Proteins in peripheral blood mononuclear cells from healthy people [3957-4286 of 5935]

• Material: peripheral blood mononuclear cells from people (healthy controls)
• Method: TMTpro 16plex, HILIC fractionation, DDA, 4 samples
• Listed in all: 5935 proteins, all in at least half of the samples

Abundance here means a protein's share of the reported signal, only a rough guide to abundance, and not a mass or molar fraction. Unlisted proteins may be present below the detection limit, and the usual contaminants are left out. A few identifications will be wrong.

COA4 (Cytochrome c oxidase assembly factor 4 homolog, mitochondrial): 31 ppm; RPL7L1 (Ribosomal protein uL30-like): 31 ppm; IRAG1 (Inositol 1,4,5-triphosphate receptor associated 1): 31 ppm; PPP4R1 (Serine/threonine-protein phosphatase 4 regulatory subunit 1): 31 ppm; HRG (Histidine-rich glycoprotein): 31 ppm; PAPSS2 (Bifunctional 3'-phosphoadenosine 5'-phosphosulfate synthase 2): 31 ppm; NFKBIB (NF-kappa-B inhibitor beta): 31 ppm; CCNL2 (Cyclin-L2): 31 ppm; ATP6AP2 (Renin receptor): 31 ppm; NIP7 (60S ribosome subunit biogenesis protein NIP7 homolog): 31 ppm; ELP2 (Elongator complex protein 2): 31 ppm; RBMXL1 (RNA binding motif protein, X-linked-like-1): 30 ppm; MRPL4 (Large ribosomal subunit protein uL4m): 30 ppm; MRPL44 (Large ribosomal subunit protein mL44): 30 ppm; PHF8 (Histone lysine demethylase PHF8): 30 ppm; HSPA13 (Heat shock 70 kDa protein 13): 30 ppm; B3GAT3 (Galactosylgalactosylxylosylprotein 3-beta-glucuronosyltransferase 3): 30 ppm; FAM32A (Protein FAM32A): 30 ppm; RALBP1 (RalA-binding protein 1): 30 ppm; GOLGA7 (Golgin subfamily A member 7): 30 ppm.
UTP25 (U3 small nucleolar RNA-associated protein 25 homolog): 30 ppm; MNX1 (Motor neuron and pancreas homeobox protein 1): 30 ppm; PHF14 (PHD finger protein 14): 30 ppm; EMC7 (Endoplasmic reticulum membrane protein complex subunit 7): 30 ppm; PRKRA (Interferon-inducible double-stranded RNA-dependent protein kinase activator A): 30 ppm; UCHL3 (Ubiquitin carboxyl-terminal hydrolase isozyme L3): 30 ppm; TBC1D10A (TBC1 domain family member 10A): 30 ppm; NLRC3 (NLR family CARD domain-containing protein 3): 30 ppm; PRKAB1/PRKAB2 (5'-AMP-activated protein kinase subunit beta-1): 30 ppm; EHMT1 (Histone-lysine N-methyltransferase EHMT1): 30 ppm; EIF4ENIF1 (Eukaryotic translation initiation factor 4E transporter): 30 ppm; GNL2 (Nucleolar GTP-binding protein 2): 30 ppm; MSI2 (RNA-binding protein Musashi homolog 2): 30 ppm; TBP/TBPL2 (TATA-box-binding protein): 30 ppm; MTSS1 (Protein MTSS 1): 30 ppm; CDK9 (Cyclin-dependent kinase 9): 30 ppm; MROH1 (Maestro heat-like repeat-containing protein family member 1): 30 ppm; TNFAIP8 (Tumor necrosis factor alpha-induced protein 8): 30 ppm; ABCB1 (ATP-dependent translocase ABCB1): 30 ppm; DDX51 (ATP-dependent RNA helicase DDX51): 30 ppm.
PMS2 (Mismatch repair endonuclease PMS2): 30 ppm; COMMD6 (COMM domain-containing protein 6): 30 ppm; GP9 (Platelet glycoprotein IX): 30 ppm; CNOT6L (CCR4-NOT transcription complex subunit 6-like): 30 ppm; DDX19B (ATP-dependent RNA helicase DDX19B): 30 ppm; AAAS (Aladin): 30 ppm; AIMP2 (Aminoacyl tRNA synthase complex-interacting multifunctional protein 2): 30 ppm; OSBPL2 (Oxysterol-binding protein-related protein 2): 30 ppm; NCAPD2 (Condensin complex subunit 1): 30 ppm; DCTN5 (Dynactin subunit 5): 30 ppm; SP4 (Transcription factor Sp4): 30 ppm; PTGR3 (Prostaglandin reductase 3): 30 ppm; MADD (MAP kinase-activating death domain protein): 30 ppm; DDX20 (Probable ATP-dependent RNA helicase DDX20): 30 ppm; MICU2 (Calcium uptake protein 2, mitochondrial): 30 ppm; GSTM3 (Glutathione S-transferase Mu 3): 30 ppm; SLAIN2 (SLAIN motif-containing protein 2): 30 ppm; ZC3H6 (Zinc finger CCCH domain-containing protein 6): 30 ppm; CACTIN (Splicing factor Cactin): 30 ppm; CMSS1 (Protein CMSS1): 30 ppm.
CD300LF (CMRF35-like molecule 1): 30 ppm; SIGLEC7 (Sialic acid-binding Ig-like lectin 7): 29 ppm; NDUFS7 (NADH dehydrogenase [ubiquinone] iron-sulfur protein 7, mitochondrial): 29 ppm; MAP3K4 (Mitogen-activated protein kinase kinase kinase 4): 29 ppm; PTDSS1 (Phosphatidylserine synthase 1): 29 ppm; PITPNC1 (Cytoplasmic phosphatidylinositol transfer protein 1): 29 ppm; MRPS18B (Small ribosomal subunit protein mS40): 29 ppm; SLC25A4 (ADP/ATP translocase 1): 29 ppm; USP19 (Ubiquitin carboxyl-terminal hydrolase 19): 29 ppm; MAN1B1 (Endoplasmic reticulum mannosyl-oligosaccharide 1,2-alpha-mannosidase): 29 ppm; ABHD12 (Lysophosphatidylserine lipase ABHD12): 29 ppm; TBCE (Tubulin-specific chaperone E): 29 ppm; MAPK9 (Mitogen-activated protein kinase 9): 29 ppm; RRP7A (Ribosomal RNA-processing protein 7 homolog A): 29 ppm; HVCN1 (Voltage-gated hydrogen channel 1): 29 ppm; GMPPB (Mannose-1-phosphate guanylyltransferase catalytic subunit beta): 29 ppm; DDX56 (Probable ATP-dependent RNA helicase DDX56): 29 ppm; SP140L (Nuclear body protein SP140-like protein): 29 ppm; FKBP11 (Peptidyl-prolyl cis-trans isomerase FKBP11): 29 ppm; CLCN3 (H(+)/Cl(-) exchange transporter 3): 29 ppm.
MTHFD1L (Monofunctional C1-tetrahydrofolate synthase, mitochondrial): 29 ppm; SRBD1 (S1 RNA-binding domain-containing protein 1): 29 ppm; NR2C2AP (Nuclear receptor 2C2-associated protein): 29 ppm; KIAA1755 (Uncharacterized protein KIAA1755): 29 ppm; CEP290 (Centrosomal protein of 290 kDa): 29 ppm; CSNK1A1 (Casein kinase I isoform alpha): 29 ppm; PRPF39 (Pre-mRNA-processing factor 39): 29 ppm; RNF13 (E3 ubiquitin-protein ligase RNF13): 29 ppm; ISCU (Iron-sulfur cluster assembly enzyme ISCU): 29 ppm; F8A1 (40-kDa huntingtin-associated protein): 29 ppm; DCTN6 (Dynactin subunit 6): 29 ppm; GPHN (Gephyrin): 29 ppm; MRPS26 (Small ribosomal subunit protein mS26): 29 ppm; VNN1 (Pantetheinase): 29 ppm; SMAP1 (Stromal membrane-associated protein 1): 29 ppm; GCFC2 (Intron Large complex component GCFC2): 29 ppm; SMAD3 (Mothers against decapentaplegic homolog 3): 29 ppm; ARL2 (ADP-ribosylation factor-like protein 2): 29 ppm; MRPL38 (Large ribosomal subunit protein mL38): 29 ppm; SMG8 (Nonsense-mediated mRNA decay factor SMG8): 29 ppm.
KIF3A (Kinesin-like protein KIF3A): 29 ppm; MRPL2 (Large ribosomal subunit protein uL2m): 29 ppm; LGALS3BP (Galectin-3-binding protein): 29 ppm; WDR48 (WD repeat-containing protein 48): 29 ppm; UQCC1 (Ubiquinol-cytochrome c reductase complex assembly factor 1): 29 ppm; MBLAC2 (Acyl-coenzyme A thioesterase MBLAC2): 28 ppm; GCHFR (GTP cyclohydrolase 1 feedback regulatory protein): 28 ppm; PGP (Glycerol-3-phosphate phosphatase): 28 ppm; ENOPH1 (Enolase-phosphatase E1): 28 ppm; HOMER3 (Homer protein homolog 3): 28 ppm; NOC4L (Nucleolar complex protein 4 homolog): 28 ppm; COMMD2 (COMM domain-containing protein 2): 28 ppm; PKHD1L1 (Fibrocystin-L): 28 ppm; C1orf174 (UPF0688 protein C1orf174): 28 ppm; NGDN (Neuroguidin): 28 ppm; PLEKHO1 (Pleckstrin homology domain-containing family O member 1): 28 ppm; DMXL1 (DmX-like protein 1): 28 ppm; TMC8 (Transmembrane channel-like protein 8): 28 ppm; AMY1A/AMY1C/AMY1B/… (Alpha-amylase 1A): 28 ppm; IMPACT (Protein IMPACT): 28 ppm.
KDM6A (Lysine-specific demethylase 6A): 28 ppm; UBP1 (Upstream-binding protein 1): 28 ppm; DERPC (Decreased expression in renal and prostate cancer protein): 28 ppm; CYB5A (Cytochrome b5): 28 ppm; ARID3A (AT-rich interactive domain-containing protein 3A): 28 ppm; HPS6 (BLOC-2 complex member HPS6): 28 ppm; KLC4 (Kinesin light chain 4): 28 ppm; HLA-DQA1 (HLA class II histocompatibility antigen, DQ alpha 1 chain): 28 ppm; CLK3 (Dual specificity protein kinase CLK3): 28 ppm; ERC1 (ELKS/Rab6-interacting/CAST family member 1): 28 ppm; TMEM87A (Transmembrane protein 87A): 28 ppm; NUDCD1 (NudC domain-containing protein 1): 28 ppm; LAMB1 (Laminin subunit beta-1): 28 ppm; TMED5 (Transmembrane emp24 domain-containing protein 5): 28 ppm; ANKMY2 (Ankyrin repeat and MYND domain-containing protein 2): 28 ppm; MRPS28 (Small ribosomal subunit protein bS1m): 28 ppm; AKAP17A (A-kinase anchor protein 17A): 28 ppm; UROD (Uroporphyrinogen decarboxylase): 28 ppm; VSIR (V-type immunoglobulin domain-containing suppressor of T-cell activation): 28 ppm; CEP43 (Centrosomal protein 43): 28 ppm.
SLU7 (Pre-mRNA-splicing factor SLU7): 28 ppm; NIBAN3 (Protein Niban 3): 28 ppm; PNKD (Probable thioesterase PNKD): 28 ppm; SLC25A46 (Mitochondrial outer membrane protein SLC25A46): 28 ppm; TNS3 (Tensin-3): 28 ppm; SHFL (Shiftless antiviral inhibitor of ribosomal frameshifting protein): 28 ppm; ATG4B (Cysteine protease ATG4B): 28 ppm; CLNS1A (Methylosome subunit pICln): 28 ppm; BUD31 (Protein BUD31 homolog): 28 ppm; IGKV3-20/IGKV3D-20 (Immunoglobulin kappa variable 3-20): 28 ppm; FN3K (Fructosamine-3-kinase): 28 ppm; KMT2B (Histone-lysine N-methyltransferase 2B): 27 ppm; TFEB (Transcription factor EB): 27 ppm; DPP8 (Dipeptidyl peptidase 8): 27 ppm; RMC1 (Regulator of MON1-CCZ1 complex): 27 ppm; EPHX2 (Bifunctional epoxide hydrolase 2): 27 ppm; CASP3 (Caspase-3): 27 ppm; PPP3CC (Serine/threonine-protein phosphatase 2B catalytic subunit gamma isoform): 27 ppm; ERGIC3 (Endoplasmic reticulum-Golgi intermediate compartment protein 3): 27 ppm; CD8B (T-cell surface glycoprotein CD8 beta chain): 27 ppm.
MOB2 (MOB kinase activator 2): 27 ppm; FUT8 (Alpha-(1,6)-fucosyltransferase): 27 ppm; CCNL1 (Cyclin-L1): 27 ppm; DNAJB12 (DnaJ homolog subfamily B member 12): 27 ppm; TTYH3 (Protein tweety homolog 3): 27 ppm; THG1L (Probable tRNA(His) guanylyltransferase): 27 ppm; EIF4E2 (Eukaryotic translation initiation factor 4E type 2): 27 ppm; NAXD (ATP-dependent (S)-NAD(P)H-hydrate dehydratase): 27 ppm; UQCC2 (Ubiquinol-cytochrome c reductase complex assembly factor 2): 27 ppm; UBAP1 (Ubiquitin-associated protein 1): 27 ppm; RPRD1A (Regulation of nuclear pre-mRNA domain-containing protein 1A): 27 ppm; KLHL36 (Kelch-like protein 36): 27 ppm; GPAT3 (Glycerol-3-phosphate acyltransferase 3): 27 ppm; PLS3 (Plastin-3): 27 ppm; CIB1 (Calcium and integrin-binding protein 1): 27 ppm; HIVEP2 (Transcription factor HIVEP2): 27 ppm; PTPN7 (Tyrosine-protein phosphatase non-receptor type 7): 27 ppm; OSBPL3 (Oxysterol-binding protein-related protein 3): 27 ppm; ABHD17A (Alpha/beta hydrolase domain-containing protein 17A): 27 ppm; SSNA1 (Microtubule nucleation factor SSNA1): 27 ppm.
LTN1 (E3 ubiquitin-protein ligase listerin): 27 ppm; KRIT1 (Krev interaction trapped protein 1): 27 ppm; LGALSL (Galectin-related protein): 27 ppm; FAM76B (Protein FAM76B): 27 ppm; NCOA2 (Nuclear receptor coactivator 2): 27 ppm; CMIP (C-Maf-inducing protein): 27 ppm; BCL10 (B-cell lymphoma/leukemia 10): 27 ppm; COQ3 (Ubiquinone biosynthesis O-methyltransferase, mitochondrial): 27 ppm; HGH1 (Protein HGH1 homolog): 27 ppm; RAB6B (Ras-related protein Rab-6B): 27 ppm; RAB34 (Ras-related protein Rab-34): 27 ppm; C2orf49 (Ashwin): 27 ppm; SETMAR (Histone-lysine N-methyltransferase SETMAR): 27 ppm; DHRS7B (Dehydrogenase/reductase SDR family member 7B): 27 ppm; SNIP1 (Smad nuclear-interacting protein 1): 27 ppm; SYF2 (Pre-mRNA-splicing factor SYF2): 27 ppm; HDHD2 (Haloacid dehalogenase-like hydrolase domain-containing protein 2): 27 ppm; WARS2 (Tryptophan--tRNA ligase, mitochondrial): 27 ppm; AAGAB (Alpha- and gamma-adaptin-binding protein p34): 27 ppm; CARD19 (Caspase recruitment domain-containing protein 19): 27 ppm.
ZNF117 (Zinc finger protein 117): 27 ppm; PEX3 (Peroxisomal biogenesis factor 3): 27 ppm; NUDT9 (ADP-ribose pyrophosphatase, mitochondrial): 27 ppm; FAM120B (Constitutive coactivator of peroxisome proliferator-activated receptor gamma): 27 ppm; GADD45GIP1 (Large ribosomal subunit protein mL64): 26 ppm; DDX10 (Probable ATP-dependent RNA helicase DDX10): 26 ppm; NOM1 (Nucleolar MIF4G domain-containing protein 1): 26 ppm; EMC2 (ER membrane protein complex subunit 2): 26 ppm; COX20 (Cytochrome c oxidase assembly protein COX20, mitochondrial): 26 ppm; GIMAP1 (GTPase IMAP family member 1): 26 ppm; TC2N (Tandem C2 domains nuclear protein): 26 ppm; RFT1 (Man(5)GlcNAc(2)-PP-dolichol translocation protein RFT1): 26 ppm; RUNX1 (Runt-related transcription factor 1): 26 ppm; BPGM (Bisphosphoglycerate mutase): 26 ppm; CMTM5 (CKLF-like MARVEL transmembrane domain-containing protein 5): 26 ppm; PRXL2B (Prostamide/prostaglandin F synthase): 26 ppm; TRAPPC13 (Trafficking protein particle complex subunit 13): 26 ppm; IGHD (Immunoglobulin heavy constant delta): 26 ppm; CHMP2B (Charged multivesicular body protein 2b): 26 ppm; POLR1B (DNA-directed RNA polymerase I subunit RPA2): 26 ppm.
MBD3 (Methyl-CpG-binding domain protein 3): 26 ppm; ZNF593 (Zinc finger protein 593): 26 ppm; BORCS5 (BLOC-1-related complex subunit 5): 26 ppm; PFKFB2 (6-phosphofructo-2-kinase/fructose-2,6-bisphosphatase 2): 26 ppm; TTC19 (Tetratricopeptide repeat protein 19, mitochondrial): 26 ppm; SLC2A1 (Solute carrier family 2, facilitated glucose transporter member 1): 26 ppm; HDHD3 (Haloacid dehalogenase-like hydrolase domain-containing protein 3): 26 ppm; PACSIN1 (Protein kinase C and casein kinase substrate in neurons protein 1): 26 ppm; NCOA3 (Nuclear receptor coactivator 3): 26 ppm; PRPS1 (Ribose-phosphate pyrophosphokinase 1): 26 ppm; YBX3 (Y-box-binding protein 3): 26 ppm; PAN3 (PAN2-PAN3 deadenylation complex subunit PAN3): 26 ppm; IFIH1 (Interferon-induced helicase C domain-containing protein 1): 26 ppm; OMA1 (Metalloendopeptidase OMA1, mitochondrial): 26 ppm; ZNFX1 (NFX1-type zinc finger-containing protein 1): 26 ppm; TOR1A (Torsin-1A): 26 ppm; GYPC/CNTNAP2 (Glycophorin-C): 26 ppm; SLC16A7 (Monocarboxylate transporter 2): 26 ppm; PI4KB (Phosphatidylinositol 4-kinase beta): 26 ppm; NOL6 (Nucleolar protein 6): 26 ppm.
OXA1L (Mitochondrial inner membrane protein OXA1L): 26 ppm; ABRAXAS1 (BRCA1-A complex subunit Abraxas 1): 26 ppm; ZNF598 (E3 ubiquitin-protein ligase ZNF598): 26 ppm; TRAPPC6B (Trafficking protein particle complex subunit 6B): 26 ppm; ICAM1 (Intercellular adhesion molecule 1): 26 ppm; NOP53 (Ribosome biogenesis protein NOP53): 26 ppm; TTC27 (Tetratricopeptide repeat protein 27): 26 ppm; HMGXB4 (HMG domain-containing protein 4): 26 ppm; MIF4GD (MIF4G domain-containing protein): 26 ppm; STUB1 (E3 ubiquitin-protein ligase CHIP): 26 ppm; NVL (Nuclear valosin-containing protein-like): 26 ppm; GSK3B (Glycogen synthase kinase-3 beta): 26 ppm; SCO2 (Protein SCO2 homolog, mitochondrial): 26 ppm; FBLL1 (RNA 2'-O-methyltransferase FBLL1): 26 ppm; DIP2B (Disco-interacting protein 2 homolog B): 26 ppm; VTI1A (Vesicle transport through interaction with t-SNAREs homolog 1A): 26 ppm; ZBTB11 (Zinc finger and BTB domain-containing protein 11): 26 ppm; MRPL22 (Large ribosomal subunit protein uL22m): 26 ppm; PSAT1 (Phosphoserine aminotransferase): 26 ppm; MYH10 (Myosin-10): 26 ppm.
MED15 (Mediator of RNA polymerase II transcription subunit 15): 26 ppm; FAS (Tumor necrosis factor receptor superfamily member 6): 26 ppm; PSMB7 (Proteasome subunit beta type-7): 25 ppm; MBOAT2 (Membrane-bound glycerophospholipid O-acyltransferase 2): 25 ppm; MON1B (Vacuolar fusion protein MON1 homolog B): 25 ppm; IDH3G (Isocitrate dehydrogenase [NAD] subunit gamma, mitochondrial): 25 ppm; LILRB1 (Leukocyte immunoglobulin-like receptor subfamily B member 1): 25 ppm; PIK3R2 (Phosphatidylinositol 3-kinase regulatory subunit beta): 25 ppm; ZC3HC1 (Zinc finger C3HC-type protein 1): 25 ppm; DHCR7 (7-dehydrocholesterol reductase): 25 ppm; CDKN2AIPNL (CDKN2AIP N-terminal-like protein): 25 ppm; NPTN (Neuroplastin): 25 ppm; CLUH (Clustered mitochondria protein homolog): 25 ppm; TTC38 (Tetratricopeptide repeat protein 38): 25 ppm; AAMDC (Mth938 domain-containing protein): 25 ppm; ABAT (4-aminobutyrate aminotransferase, mitochondrial): 25 ppm; PARS2 (Probable proline--tRNA ligase, mitochondrial): 25 ppm; NDUFA5 (NADH dehydrogenase [ubiquinone] 1 alpha subcomplex subunit 5): 25 ppm; UTP4 (U3 small nucleolar RNA-associated protein 4 homolog): 25 ppm; HEXD (Hexosaminidase D): 25 ppm.
CALCOCO2 (Calcium-binding and coiled-coil domain-containing protein 2): 25 ppm; TSC2 (Tuberin): 25 ppm; DERL1 (Derlin-1): 25 ppm; BYSL (Bystin): 25 ppm; MRPL43 (Large ribosomal subunit protein mL43): 25 ppm; SPOUT1 (28S rRNA (uridine-N(3))-methyltransferase): 25 ppm; RPS21 (Small ribosomal subunit protein eS21): 25 ppm; FPR1 (fMet-Leu-Phe receptor): 25 ppm; RPP30 (Ribonuclease P protein subunit p30): 25 ppm; AGA (N(4)-(beta-N-acetylglucosaminyl)-L-asparaginase): 25 ppm; TRMT112 (Multifunctional methyltransferase subunit TRM112-like protein): 25 ppm; CYP27A1 (Sterol 26-hydroxylase, mitochondrial): 25 ppm; TP53I11 (Tumor protein p53-inducible protein 11): 25 ppm; GDE1 (Glycerophosphodiester phosphodiesterase 1): 25 ppm; ASCC2 (Activating signal cointegrator 1 complex subunit 2): 25 ppm; EPDR1 (Mammalian ependymin-related protein 1): 25 ppm; GTPBP6 (Putative GTP-binding protein 6): 25 ppm; RAB13 (Ras-related protein Rab-13): 25 ppm; ORC5 (Origin recognition complex subunit 5): 25 ppm; TAF9/TAF9B (Transcription initiation factor TFIID subunit 9): 25 ppm.
HSPBP1 (Hsp70-binding protein 1): 25 ppm; GOPC (Golgi-associated PDZ and coiled-coil motif-containing protein): 25 ppm; ACP3 (Prostatic acid phosphatase): 25 ppm; KCMF1 (E3 ubiquitin-protein ligase KCMF1): 25 ppm; TBCEL (Tubulin-specific chaperone cofactor E-like protein): 25 ppm; TCAF2 (TRPM8 channel-associated factor 2): 25 ppm; MRPS6 (Small ribosomal subunit protein bS6m): 25 ppm; SNRPC (U1 small nuclear ribonucleoprotein C): 25 ppm; TMEM11 (Transmembrane protein 11, mitochondrial): 25 ppm; LRSAM1 (E3 ubiquitin-protein ligase LRSAM1): 25 ppm; PLEKHA1 (Pleckstrin homology domain-containing family A member 1): 25 ppm; CRISP3 (Cysteine-rich secretory protein 3): 25 ppm; LUZP1 (Leucine zipper protein 1): 25 ppm; MPIG6B (Megakaryocyte and platelet inhibitory receptor G6b): 24 ppm; DHX37 (Probable ATP-dependent RNA helicase DHX37): 24 ppm; SLAMF6 (SLAM family member 6): 24 ppm; NMRAL1 (NmrA-like family domain-containing protein 1): 24 ppm; ALG1 (Chitobiosyldiphosphodolichol beta-mannosyltransferase): 24 ppm; C11orf68 (UPF0696 protein C11orf68): 24 ppm; SIRT1 (NAD-dependent protein deacetylase sirtuin-1): 24 ppm.
PARP12 (Protein mono-ADP-ribosyltransferase PARP12): 24 ppm; PRTN3 (Proteinase 3): 24 ppm; UBE2H (Ubiquitin-conjugating enzyme E2 H): 24 ppm; KLF13 (Krueppel-like factor 13): 24 ppm; GOLPH3L (Golgi phosphoprotein 3-like): 24 ppm; SMCR8 (Guanine nucleotide exchange protein SMCR8): 24 ppm; AKAP10 (A-kinase anchor protein 10, mitochondrial): 24 ppm; HSPG2 (Basement membrane-specific heparan sulfate proteoglycan core protein): 24 ppm; BSDC1 (BSD domain-containing protein 1): 24 ppm; CIAO3 (Cytosolic iron-sulfur assembly component 3): 24 ppm.